== Small molecules identified in wild-type C57BL/6N mouse liver by untargeted LC-MS/MS ==

Livers were taken from wild-type C57BL/6N mice bred alongside a colony carrying a knockout of Baat. Baat encodes the liver enzyme that joins bile acids to glycine or taurine, the last step of bile acid synthesis. The tissue was extracted in cold aqueous methanol and analysed by reverse-phase liquid chromatography with positive-mode tandem mass spectrometry. Compounds were named by matching fragment spectra to reference libraries, so the list covers only a small part of the liver's metabolites.

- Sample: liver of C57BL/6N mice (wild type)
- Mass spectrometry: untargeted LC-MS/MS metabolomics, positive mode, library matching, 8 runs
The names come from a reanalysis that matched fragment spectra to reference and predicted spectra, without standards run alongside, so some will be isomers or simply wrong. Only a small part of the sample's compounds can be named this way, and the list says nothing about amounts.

molecule	runs_found_in
Cholic acid	8/8
Kynurenine	8/8
N6-Succinyladenosine	8/8
Pantothenic acid	8/8
Riboflavin	8/8
Tryptophan	8/8
3'-Dephosphocoenzyme A	7/8
5-Methyltetrahydrofolic acid	6/8
Spermidine	5/8
Folic acid	3/8
Glycyl-phenylalanine	3/8
N-Formylkynurenine	3/8
N6-Succinyl-AMP	3/8
FMN	2/8
Glycocholic acid	2/8
Lumichrome	2/8
N6-Threonylcarbamoyladenosine	2/8

Several identifications fall on well-known liver pathways. Tryptophan, N-formylkynurenine and kynurenine trace the first steps of tryptophan breakdown. Pantothenic acid and 3'-dephospho-CoA are coenzyme A precursors, and riboflavin and FMN sit alongside the folates; lumichrome can form from riboflavin on exposure to light.